**Glycerol phosphate**

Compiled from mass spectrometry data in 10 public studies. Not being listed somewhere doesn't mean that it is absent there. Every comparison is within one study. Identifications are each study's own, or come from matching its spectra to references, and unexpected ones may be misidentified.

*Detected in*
- blood serum (Homo sapiens) [2 studies]
- urine (Homo sapiens) [2 studies]
- pancreas (Homo sapiens) [1 study]
- left ventricle (Homo sapiens) [1 study]
- A549 cells (Homo sapiens) [1 study]
- A549 cells (Homo sapiens with Rickettsia parkeri) [1 study]
- cerebrospinal fluid (Mus musculus) [1 study]
- liver (Mus musculus) [1 study]

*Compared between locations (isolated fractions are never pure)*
- galea vs brain, day 3 post-infection, in Mus musculus tissue homogenate supernatant: 2.2× higher (n=5)